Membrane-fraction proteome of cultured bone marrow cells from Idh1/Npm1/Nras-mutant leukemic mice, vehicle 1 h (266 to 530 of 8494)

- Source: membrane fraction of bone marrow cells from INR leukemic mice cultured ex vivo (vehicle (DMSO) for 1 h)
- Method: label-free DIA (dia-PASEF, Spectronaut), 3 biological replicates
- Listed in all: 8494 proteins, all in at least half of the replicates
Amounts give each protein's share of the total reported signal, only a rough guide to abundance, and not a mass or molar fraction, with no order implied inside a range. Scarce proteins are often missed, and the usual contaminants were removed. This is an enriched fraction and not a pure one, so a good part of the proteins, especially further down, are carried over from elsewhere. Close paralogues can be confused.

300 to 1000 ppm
{"Gene name": "Acaa1a", "Accession": "Q921H8", "Known location": "peroxisome"}
{"Gene name": "Acadm", "Accession": "P45952", "Known location": "mitochondrion"}
{"Gene name": "Acads", "Accession": "Q07417", "Known location": "mitochondrion"}
{"Gene name": "Acot9", "Accession": "Q9R0X4", "Known location": "mitochondrion"}
{"Gene name": "Acsl1", "Accession": "P41216", "Known location": "mitochondrion and peroxisome"}
{"Gene name": "Actn1", "Accession": "Q7TPR4", "Known location": "cytoplasm and cytoskeleton"}
{"Gene name": "Actr2", "Accession": "P61161", "Known location": "cytoplasm and cytoskeleton"}
{"Gene name": "Actr3", "Accession": "Q99JY9", "Known location": "cytoplasm and cytoskeleton"}
{"Gene name": "Aifm1", "Accession": "Q9Z0X1", "Known location": "mitochondrion and cytoplasm"}
{"Gene name": "Anp32b", "Accession": "Q9EST5", "Known location": "nucleus"}
{"Gene name": "Anxa1", "Accession": "P10107", "Known location": "nucleus and cytoplasm"}
{"Gene name": "Anxa5", "Accession": "P48036", "Known location": ""}
{"Gene name": "Anxa6", "Accession": "P14824", "Known location": "cytoplasm and melanosome"}
{"Gene name": "Apmap", "Accession": "Q9D7N9", "Known location": "membrane"}
{"Gene name": "Arf6", "Accession": "P62331", "Known location": "cytoplasm and cytosol"}
{"Gene name": "Arhgdia", "Accession": "Q99PT1", "Known location": "cytoplasm"}
{"Gene name": "Arhgdib", "Accession": "Q61599", "Known location": "cytoplasm and cytosol"}
{"Gene name": "Arpc3", "Accession": "Q9JM76", "Known location": "cytoplasm and cytoskeleton"}
{"Gene name": "Arpc5", "Accession": "Q9CPW4", "Known location": "cytoplasm and cytoskeleton"}
{"Gene name": "Atl3", "Accession": "Q91YH5", "Known location": "endoplasmic reticulum"}
{"Gene name": "Atp1a3", "Accession": "Q6PIC6", "Known location": "cell membrane"}
{"Gene name": "Atp5f1e", "Accession": "P56382", "Known location": "mitochondrion"}
{"Gene name": "Atp6v0c", "Accession": "P63082", "Known location": "cytoplasmic vesicle and clathrin-coated vesicle membrane"}
{"Gene name": "Atp6v0d1", "Accession": "P51863", "Known location": "membrane and lysosome"}
{"Gene name": "Atp6v1a", "Accession": "P50516", "Known location": "cytoplasm and cytosol"}
{"Gene name": "Atp6v1b2", "Accession": "P62814", "Known location": "apical cell membrane and melanosome"}
{"Gene name": "Bcap31", "Accession": "Q61335", "Known location": "endoplasmic reticulum"}
{"Gene name": "Bcat2", "Accession": "O35855", "Known location": "mitochondrion"}
{"Gene name": "Bphl", "Accession": "Q8R164", "Known location": "mitochondrion"}
{"Gene name": "Bri3bp", "Accession": "Q8BXV2", "Known location": "mitochondrion"}
{"Gene name": "C1qbp", "Accession": "O35658", "Known location": "mitochondrion and nucleus"}
{"Gene name": "Capza2", "Accession": "P47754", "Known location": ""}
{"Gene name": "Capzb", "Accession": "P47757", "Known location": "cytoplasm and cytoskeleton"}
{"Gene name": "Cat", "Accession": "P24270", "Known location": "peroxisome"}
{"Gene name": "Cd177", "Accession": "Q8R2S8", "Known location": "cell membrane"}
{"Gene name": "Cd47", "Accession": "Q61735", "Known location": "cell membrane"}
{"Gene name": "Cd68", "Accession": "P31996", "Known location": "endosome membrane and lysosome"}
{"Gene name": "Celf2", "Accession": "Q9Z0H4", "Known location": "nucleus and cytoplasm"}
{"Gene name": "Cisd2", "Accession": "Q9CQB5", "Known location": "endoplasmic reticulum and mitochondrion"}
{"Gene name": "Ckap4", "Accession": "Q8BMK4", "Known location": "endoplasmic reticulum and cell membrane"}
{"Gene name": "Clic1", "Accession": "Q9Z1Q5", "Known location": "nucleus and cytoplasm"}
{"Gene name": "Cltc", "Accession": "Q68FD5", "Known location": "cytoplasmic vesicle membrane and membrane"}
{"Gene name": "Cnpy2", "Accession": "Q9QXT0", "Known location": "endoplasmic reticulum"}
{"Gene name": "Colgalt1", "Accession": "Q8K297", "Known location": "endoplasmic reticulum"}
{"Gene name": "Cox5b", "Accession": "P19536", "Known location": "mitochondrion"}
{"Gene name": "Cpt1a", "Accession": "P97742", "Known location": "mitochondrion"}
{"Gene name": "Creg1", "Accession": "O88668", "Known location": "secreted"}
{"Gene name": "Ctsc", "Accession": "P97821", "Known location": "lysosome"}
{"Gene name": "Ctsh", "Accession": "P49935", "Known location": "lysosome"}
{"Gene name": "Cyb5r3", "Accession": "Q9DCN2", "Known location": "endoplasmic reticulum and mitochondrion"}
{"Gene name": "Cybc1", "Accession": "Q3TYS2", "Known location": "endoplasmic reticulum"}
{"Gene name": "Cyp51a1", "Accession": "Q8K0C4", "Known location": "endoplasmic reticulum and microsome membrane"}
{"Gene name": "Cyrib", "Accession": "Q921M7", "Known location": "membrane and mitochondrion"}
{"Gene name": "Dad1", "Accession": "P61804", "Known location": "endoplasmic reticulum"}
{"Gene name": "Dazap1", "Accession": "Q9JII5", "Known location": "cytoplasm and nucleus"}
{"Gene name": "Ddx39b", "Accession": "Q9Z1N5", "Known location": "nucleus and cytoplasm"}
{"Gene name": "Dek", "Accession": "Q7TNV0", "Known location": "nucleus"}
{"Gene name": "Dhrs1", "Accession": "Q99L04", "Known location": "endoplasmic reticulum"}
{"Gene name": "Dhx9", "Accession": "O70133", "Known location": "nucleus and nucleoplasm"}
{"Gene name": "Dlat", "Accession": "Q8BMF4", "Known location": "mitochondrion"}
{"Gene name": "Dna2", "Accession": "Q6ZQJ5", "Known location": "nucleus and mitochondrion"}
{"Gene name": "Dnajc3", "Accession": "Q91YW3", "Known location": "endoplasmic reticulum"}
{"Gene name": "Echs1", "Accession": "Q8BH95", "Known location": "mitochondrion"}
{"Gene name": "Eci1", "Accession": "P42125", "Known location": "mitochondrion"}
{"Gene name": "Eef1g", "Accession": "Q9D8N0", "Known location": ""}
{"Gene name": "Eif3a", "Accession": "P23116", "Known location": "cytoplasm and cytoskeleton"}
{"Gene name": "Eif5a", "Accession": "P63242", "Known location": "cytoplasm and nucleus"}
{"Gene name": "Elavl1", "Accession": "P70372", "Known location": "cytoplasm and nucleus"}
{"Gene name": "Emb", "Accession": "P21995", "Known location": "cell membrane and synapse"}
{"Gene name": "Emd", "Accession": "O08579", "Known location": "nucleus"}
{"Gene name": "Ero1a", "Accession": "Q8R180", "Known location": "endoplasmic reticulum and Golgi"}
{"Gene name": "Erp44", "Accession": "Q9D1Q6", "Known location": "endoplasmic reticulum"}
{"Gene name": "Far1", "Accession": "Q922J9", "Known location": "peroxisome"}
{"Gene name": "Fbl", "Accession": "P35550", "Known location": "nucleus and nucleolus"}
{"Gene name": "Fcer1g", "Accession": "P20491", "Known location": "cell membrane"}
{"Gene name": "Fermt3", "Accession": "Q8K1B8", "Known location": "cell projection and podosome"}
{"Gene name": "Fkbp2", "Accession": "P45878", "Known location": "endoplasmic reticulum"}
{"Gene name": "Fmnl1", "Accession": "Q9JL26", "Known location": "cytoplasm and cell membrane"}
{"Gene name": "Ftl1", "Accession": "P29391", "Known location": "cytoplasm and cytoplasmic vesicle"}
{"Gene name": "Fubp1", "Accession": "Q91WJ8", "Known location": "nucleus"}
{"Gene name": "Gatd3", "Accession": "Q9D172", "Known location": "mitochondrion"}
{"Gene name": "Gls", "Accession": "D3Z7P3", "Known location": "mitochondrion and cytoplasm"}
{"Gene name": "Gnai3", "Accession": "Q9DC51", "Known location": "cytoplasm and cell membrane"}
{"Gene name": "Gnb1", "Accession": "P62874", "Known location": ""}
{"Gene name": "Gpd2", "Accession": "Q64521", "Known location": "mitochondrion"}
{"Gene name": "Gpi", "Accession": "P06745", "Known location": "cytoplasm and secreted"}
{"Gene name": "Grpel1", "Accession": "Q99LP6", "Known location": "mitochondrion"}
{"Gene name": "Gstm7", "Accession": "Q80W21", "Known location": "cytoplasm"}
{"Gene name": "Gusb", "Accession": "P12265", "Known location": "lysosome and endoplasmic reticulum"}
{"Gene name": "H2-Aa", "Accession": "P14434", "Known location": "membrane"}
{"Gene name": "Hadh", "Accession": "Q61425", "Known location": "mitochondrion and nucleus"}
{"Gene name": "Hadhb", "Accession": "Q99JY0", "Known location": "mitochondrion and endoplasmic reticulum"}
{"Gene name": "Hint1", "Accession": "P70349", "Known location": "cytoplasm and nucleus"}
{"Gene name": "Hint2", "Accession": "Q9D0S9", "Known location": "mitochondrion"}
{"Gene name": "Hk1", "Accession": "P17710", "Known location": "mitochondrion and cytoplasm"}
{"Gene name": "Hk2", "Accession": "O08528", "Known location": "mitochondrion and cytoplasm"}
{"Gene name": "Hmgb1", "Accession": "P63158", "Known location": "nucleus and cytoplasm"}
{"Gene name": "Hmgb2", "Accession": "P30681", "Known location": "nucleus and chromosome"}
{"Gene name": "Hmox2", "Accession": "O70252", "Known location": "microsome membrane and endoplasmic reticulum"}
{"Gene name": "Hnrnpa0", "Accession": "Q9CX86", "Known location": "nucleus"}
{"Gene name": "Hnrnpul2", "Accession": "Q00PI9", "Known location": "nucleus"}
{"Gene name": "Hp", "Accession": "Q61646", "Known location": "secreted"}
{"Gene name": "Hsd17b10", "Accession": "O08756", "Known location": "mitochondrion"}
{"Gene name": "Hsp90aa1", "Accession": "P07901", "Known location": "nucleus and cytoplasm"}
{"Gene name": "Iars2", "Accession": "Q8BIJ6", "Known location": "mitochondrion"}
{"Gene name": "Idh3g", "Accession": "P70404", "Known location": "mitochondrion"}
{"Gene name": "Ifitm3", "Accession": "Q9CQW9", "Known location": "cell membrane and late endosome membrane"}
{"Gene name": "Iqgap1", "Accession": "Q9JKF1", "Known location": "cell membrane and nucleus"}
{"Gene name": "Isoc2a", "Accession": "P85094", "Known location": "cytoplasm and nucleus"}
{"Gene name": "Itgb1", "Accession": "P09055", "Known location": "cell membrane and cell projection"}
{"Gene name": "Ivd", "Accession": "Q9JHI5", "Known location": "mitochondrion"}
{"Gene name": "Khdrbs1", "Accession": "Q60749", "Known location": "nucleus and cytoplasm"}
{"Gene name": "Kpnb1", "Accession": "P70168", "Known location": "cytoplasm and nucleus"}
{"Gene name": "Lcn2", "Accession": "P11672", "Known location": "secreted and cytoplasmic granule lumen"}
{"Gene name": "Lman1", "Accession": "Q9D0F3", "Known location": "endoplasmic reticulum and Golgi"}
{"Gene name": "Lman2", "Accession": "Q9DBH5", "Known location": "Golgi"}
{"Gene name": "Lnpep", "Accession": "Q8C129", "Known location": "cell membrane and endomembrane system"}
{"Gene name": "Lonp1", "Accession": "Q8CGK3", "Known location": "mitochondrion"}
{"Gene name": "Lpl", "Accession": "P11152", "Known location": "cell membrane and secreted"}
{"Gene name": "Lrpap1", "Accession": "P55302", "Known location": "rough endoplasmic reticulum lumen and endoplasmic reticulum"}
{"Gene name": "Ly6c2", "Accession": "P0CW03", "Known location": "cell membrane"}
{"Gene name": "Lyn", "Accession": "P25911", "Known location": "cell membrane and nucleus"}
{"Gene name": "M6pr", "Accession": "P24668", "Known location": "lysosome"}
{"Gene name": "Mcm5", "Accession": "P49718", "Known location": "nucleus and chromosome"}
{"Gene name": "Mdh1", "Accession": "P14152", "Known location": "cytoplasm and cytosol"}
{"Gene name": "Mfsd10", "Accession": "Q9D2V8", "Known location": "nucleus and cell membrane"}
{"Gene name": "Mlec", "Accession": "Q6ZQI3", "Known location": "endoplasmic reticulum"}
{"Gene name": "Mogs", "Accession": "Q80UM7", "Known location": "endoplasmic reticulum"}
{"Gene name": "Mpdu1", "Accession": "Q9R0Q9", "Known location": "membrane"}
{"Gene name": "Mtarc2", "Accession": "Q922Q1", "Known location": "mitochondrion and peroxisome"}
{"Gene name": "Mtdh", "Accession": "Q80WJ7", "Known location": "endoplasmic reticulum and nucleus"}
{"Gene name": "Mybbp1a", "Accession": "Q7TPV4", "Known location": "nucleus and nucleolus"}
{"Gene name": "Myl6", "Accession": "Q60605", "Known location": ""}
{"Gene name": "Myo15a", "Accession": "Q9QZZ4", "Known location": "cell projection and stereocilium"}
{"Gene name": "Myo1g", "Accession": "Q5SUA5", "Known location": "cell membrane and cell projection"}
{"Gene name": "Nap1l1", "Accession": "P28656", "Known location": "nucleus and cytoplasm"}
{"Gene name": "Napa", "Accession": "Q9DB05", "Known location": "cell membrane"}
{"Gene name": "Nceh1", "Accession": "Q8BLF1", "Known location": "cell membrane and microsome"}
{"Gene name": "Ncln", "Accession": "Q8VCM8", "Known location": "endoplasmic reticulum"}
{"Gene name": "Ndufa8", "Accession": "Q9DCJ5", "Known location": "mitochondrion"}
{"Gene name": "Ndufs1", "Accession": "Q91VD9", "Known location": "mitochondrion"}
{"Gene name": "Ndufs3", "Accession": "Q9DCT2", "Known location": "mitochondrion"}
{"Gene name": "Ndufv1", "Accession": "Q91YT0", "Known location": "mitochondrion"}
{"Gene name": "Nomo1", "Accession": "Q6GQT9", "Known location": "endoplasmic reticulum"}
{"Gene name": "Nono", "Accession": "Q99K48", "Known location": "nucleus and nucleolus"}
{"Gene name": "Npm1", "Accession": "Q61937", "Known location": "nucleus and nucleolus"}
{"Gene name": "Nsf", "Accession": "P46460", "Known location": "cytoplasm"}
{"Gene name": "Ogdh", "Accession": "Q60597", "Known location": "mitochondrion and nucleus"}
{"Gene name": "Oxct1", "Accession": "Q9D0K2", "Known location": "mitochondrion"}
{"Gene name": "Pa2g4", "Accession": "P50580", "Known location": "cytoplasm and nucleus"}
{"Gene name": "Park7", "Accession": "Q99LX0", "Known location": "cell membrane and cytoplasm"}
{"Gene name": "Pcna", "Accession": "P17918", "Known location": "nucleus"}
{"Gene name": "Pcyox1", "Accession": "Q9CQF9", "Known location": "lysosome"}
{"Gene name": "Pdha1", "Accession": "P35486", "Known location": "mitochondrion"}
{"Gene name": "Pdhb", "Accession": "Q9D051", "Known location": "mitochondrion"}
{"Gene name": "Pgd", "Accession": "Q9DCD0", "Known location": "cytoplasm"}
{"Gene name": "Pld4", "Accession": "Q8BG07", "Known location": "endoplasmic reticulum and Golgi"}
{"Gene name": "Plec", "Accession": "Q9QXS1", "Known location": "cytoplasm and cytoskeleton"}
{"Gene name": "Prdx4", "Accession": "O08807", "Known location": "cytoplasm and endoplasmic reticulum"}
{"Gene name": "Prdx6", "Accession": "O08709", "Known location": "cytoplasm and lysosome"}
{"Gene name": "Psap", "Accession": "Q61207", "Known location": "secreted and lysosome"}
{"Gene name": "Psme3ip1", "Accession": "Q91WE2", "Known location": "nucleus"}
{"Gene name": "Ptpn1", "Accession": "P35821", "Known location": "endoplasmic reticulum"}
{"Gene name": "Ptpn6", "Accession": "P29351", "Known location": "cytoplasm and nucleus"}
{"Gene name": "Ptrh2", "Accession": "Q8R2Y8", "Known location": "mitochondrion"}
{"Gene name": "Rab10", "Accession": "P61027", "Known location": "cytoplasmic vesicle membrane and Golgi"}
{"Gene name": "Rab14", "Accession": "Q91V41", "Known location": "recycling endosome and early endosome membrane"}
{"Gene name": "Rab18", "Accession": "P35293", "Known location": "endoplasmic reticulum and Golgi"}
{"Gene name": "Rab6a", "Accession": "P35279", "Known location": "Golgi and cytoplasmic vesicle"}
{"Gene name": "Rack1", "Accession": "P68040", "Known location": "cell membrane and cytoplasm"}
{"Gene name": "Raly", "Accession": "Q64012", "Known location": "nucleus"}
{"Gene name": "Rap1a", "Accession": "P62835", "Known location": "cell membrane and cell junction"}
{"Gene name": "Rbbp4", "Accession": "Q60972", "Known location": "nucleus and chromosome"}
{"Gene name": "Rbmxl1", "Accession": "Q91VM5", "Known location": "nucleus"}
{"Gene name": "Reep5", "Accession": "Q60870", "Known location": "endoplasmic reticulum and sarcoplasmic reticulum membrane"}
{"Gene name": "Rhoa", "Accession": "Q9QUI0", "Known location": "cell membrane and cytoplasm"}
{"Gene name": "Rpl10", "Accession": "Q6ZWV3", "Known location": "cytoplasm"}
{"Gene name": "Rpl10a", "Accession": "P53026", "Known location": "cytoplasm"}
{"Gene name": "Rpl11", "Accession": "Q9CXW4", "Known location": "nucleus and nucleolus"}
{"Gene name": "Rpl13", "Accession": "P47963", "Known location": "cytoplasm"}
{"Gene name": "Rpl15", "Accession": "Q9CZM2", "Known location": "cytoplasm"}
{"Gene name": "Rpl19", "Accession": "P84099", "Known location": "cytoplasm"}
{"Gene name": "Rpl23a", "Accession": "P62751", "Known location": "cytoplasm and nucleus"}
{"Gene name": "Rpl26", "Accession": "P61255", "Known location": "cytoplasm"}
{"Gene name": "Rpl27", "Accession": "P61358", "Known location": "cytoplasm and cytosol"}
{"Gene name": "Rpl28", "Accession": "P41105", "Known location": "cytoplasm"}
{"Gene name": "Rpl3", "Accession": "P27659", "Known location": "nucleus and nucleolus"}
{"Gene name": "Rpl30", "Accession": "P62889", "Known location": "cytoplasm"}
{"Gene name": "Rpl35a", "Accession": "O55142", "Known location": "cytoplasm"}
{"Gene name": "Rpl5", "Accession": "P47962", "Known location": "cytoplasm and nucleus"}
{"Gene name": "Rpl7a", "Accession": "P12970", "Known location": "cytoplasm"}
{"Gene name": "Rplp0", "Accession": "P14869", "Known location": "nucleus and cytoplasm"}
{"Gene name": "Rps13", "Accession": "P62301", "Known location": "cytoplasm and nucleus"}
{"Gene name": "Rps14", "Accession": "P62264", "Known location": "cytoplasm and nucleus"}
{"Gene name": "Rps15a", "Accession": "P62245", "Known location": "cytoplasm and nucleus"}
{"Gene name": "Rps2", "Accession": "P25444", "Known location": "cytoplasm and nucleus"}
{"Gene name": "Rps20", "Accession": "P60867", "Known location": "cytoplasm"}
{"Gene name": "Rps27", "Accession": "Q6ZWU9", "Known location": "cytoplasm and nucleus"}
{"Gene name": "Rps28", "Accession": "P62858", "Known location": "cytoplasm and cytosol"}
{"Gene name": "Rps3a", "Accession": "P97351", "Known location": "cytoplasm and nucleus"}
{"Gene name": "Rps4x", "Accession": "P62702", "Known location": "cytoplasm and nucleus"}
{"Gene name": "Rps5", "Accession": "P97461", "Known location": "cytoplasm and nucleus"}
{"Gene name": "Rps6", "Accession": "P62754", "Known location": "cytoplasm and nucleus"}
{"Gene name": "Rps9", "Accession": "Q6ZWN5", "Known location": "cytoplasm and nucleus"}
{"Gene name": "Sar1a", "Accession": "P36536", "Known location": "endoplasmic reticulum and Golgi"}
{"Gene name": "Sarnp", "Accession": "Q9D1J3", "Known location": "nucleus"}
{"Gene name": "Sdf2l1", "Accession": "Q9ESP1", "Known location": "endoplasmic reticulum"}
{"Gene name": "Sec11c", "Accession": "Q9D8V7", "Known location": "endoplasmic reticulum"}
{"Gene name": "Sec22b", "Accession": "O08547", "Known location": "endoplasmic reticulum and Golgi"}
{"Gene name": "Sec61a1", "Accession": "P61620", "Known location": "endoplasmic reticulum"}
{"Gene name": "Sec61b", "Accession": "Q9CQS8", "Known location": "endoplasmic reticulum"}
{"Gene name": "Sec61g", "Accession": "P60060", "Known location": "endoplasmic reticulum"}
{"Gene name": "Set", "Accession": "Q9EQU5", "Known location": "cytoplasm and cytosol"}
{"Gene name": "Sf1", "Accession": "Q64213", "Known location": "nucleus"}
{"Gene name": "Sfpq", "Accession": "Q8VIJ6", "Known location": "nucleus and cytoplasm"}
{"Gene name": "Sfxn1", "Accession": "Q99JR1", "Known location": "mitochondrion"}
{"Gene name": "Sfxn3", "Accession": "Q91V61", "Known location": "mitochondrion"}
{"Gene name": "Sgpl1", "Accession": "Q8R0X7", "Known location": "endoplasmic reticulum"}
{"Gene name": "Sh3bgrl3", "Accession": "Q91VW3", "Known location": "cytoplasm and cytosol"}
{"Gene name": "Sirpa", "Accession": "P97797", "Known location": "membrane"}
{"Gene name": "Slc25a11", "Accession": "Q9CR62", "Known location": "mitochondrion"}
{"Gene name": "Slc25a12", "Accession": "Q8BH59", "Known location": "mitochondrion"}
{"Gene name": "Slc25a24", "Accession": "Q8BMD8", "Known location": "mitochondrion"}
{"Gene name": "Slc2a6", "Accession": "Q3UDF0", "Known location": "lysosome"}
{"Gene name": "Slc3a2", "Accession": "P10852", "Known location": "apical cell membrane and cell membrane"}
{"Gene name": "Snd1", "Accession": "Q78PY7", "Known location": "cytoplasm and nucleus"}
{"Gene name": "Snrpa", "Accession": "Q62189", "Known location": "nucleus"}
{"Gene name": "Snrpb", "Accession": "P27048", "Known location": "cytoplasm and cytosol"}
{"Gene name": "Snrpd2", "Accession": "P62317", "Known location": "cytoplasm and cytosol"}
{"Gene name": "Snrpd3", "Accession": "P62320", "Known location": "cytoplasm and cytosol"}
{"Gene name": "Snrpg", "Accession": "P62309", "Known location": "cytoplasm and cytosol"}
{"Gene name": "Snu13", "Accession": "Q9D0T1", "Known location": "nucleus and nucleolus"}
{"Gene name": "Spcs1", "Accession": "Q9D958", "Known location": "endoplasmic reticulum"}
{"Gene name": "Spcs3", "Accession": "Q6ZWQ7", "Known location": "endoplasmic reticulum"}
{"Gene name": "Sqor", "Accession": "Q9R112", "Known location": "mitochondrion"}
{"Gene name": "Srsf1", "Accession": "Q6PDM2", "Known location": "cytoplasm and nucleus"}
{"Gene name": "Srsf4", "Accession": "Q8VE97", "Known location": "nucleus"}
{"Gene name": "Srsf7", "Accession": "Q8BL97", "Known location": "nucleus and cytoplasm"}
{"Gene name": "Ssb", "Accession": "P32067", "Known location": "nucleus"}
{"Gene name": "Stt3a", "Accession": "P46978", "Known location": "endoplasmic reticulum"}
{"Gene name": "Stx7", "Accession": "O70439", "Known location": "early endosome membrane"}
{"Gene name": "Sub1", "Accession": "P11031", "Known location": "nucleus"}
{"Gene name": "Sucla2", "Accession": "Q9Z2I9", "Known location": "mitochondrion"}
{"Gene name": "Suclg2", "Accession": "Q9Z2I8", "Known location": "mitochondrion"}
{"Gene name": "Sumo3", "Accession": "Q9Z172", "Known location": "cytoplasm and nucleus"}
{"Gene name": "Sun2", "Accession": "Q8BJS4", "Known location": "nucleus and endosome membrane"}
{"Gene name": "Taldo1", "Accession": "Q93092", "Known location": "nucleus and cytoplasm"}
{"Gene name": "Tap1", "Accession": "P21958", "Known location": "endoplasmic reticulum"}
{"Gene name": "Tecr", "Accession": "Q9CY27", "Known location": "endoplasmic reticulum"}
{"Gene name": "Tmem33", "Accession": "Q9CR67", "Known location": "endoplasmic reticulum and melanosome"}
{"Gene name": "Tmem43", "Accession": "Q9DBS1", "Known location": "endoplasmic reticulum and nucleus"}
{"Gene name": "Tmx3", "Accession": "Q8BXZ1", "Known location": "endoplasmic reticulum"}
{"Gene name": "Tpi1", "Accession": "P17751", "Known location": "cytoplasm"}
{"Gene name": "Tpm1", "Accession": "P58771", "Known location": "cytoplasm and cytoskeleton"}
{"Gene name": "Tpm3", "Accession": "P21107", "Known location": "cytoplasm and cytoskeleton"}
{"Gene name": "Tra2b", "Accession": "P62996", "Known location": "nucleus"}
{"Gene name": "Trim28", "Accession": "Q62318", "Known location": "nucleus"}
{"Gene name": "Tubb2a", "Accession": "Q7TMM9", "Known location": "cytoplasm and cytoskeleton"}
{"Gene name": "Txndc12", "Accession": "Q9CQU0", "Known location": "endoplasmic reticulum"}
{"Gene name": "Uqcrfs1", "Accession": "Q9CR68", "Known location": "mitochondrion"}
{"Gene name": "Vamp8", "Accession": "O70404", "Known location": "lysosome and late endosome membrane"}
{"Gene name": "Vdac3", "Accession": "Q60931", "Known location": "mitochondrion and membrane"}
{"Gene name": "Wrn", "Accession": "O09053", "Known location": "nucleus and nucleolus"}
{"Gene name": "Ybx1", "Accession": "P62960", "Known location": "cytoplasm and nucleus"}
{"Gene name": "Ywhab", "Accession": "Q9CQV8", "Known location": "cytoplasm and melanosome"}